**Putative CoA-binding domain protein (NVIE_006260) in Nitrososphaera viennensis [A0A060HHM6]**

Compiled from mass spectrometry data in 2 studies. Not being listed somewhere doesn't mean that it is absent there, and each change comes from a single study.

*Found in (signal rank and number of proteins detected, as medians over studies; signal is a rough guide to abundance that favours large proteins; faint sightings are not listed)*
* cultured cells [no. 270 of 1100 (2 studies, 220 to 310)]

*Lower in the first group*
* 0.1 mM vs 2 mM inorganic carbon, with catalase — Nitrososphaera viennensis strain EN76 cultures — 1.6× (n=9)
* 0 mM vs 0.25 mM inorganic carbon, with pyruvate — Nitrososphaera viennensis strain EN76 cultures — 1.5× (n=5)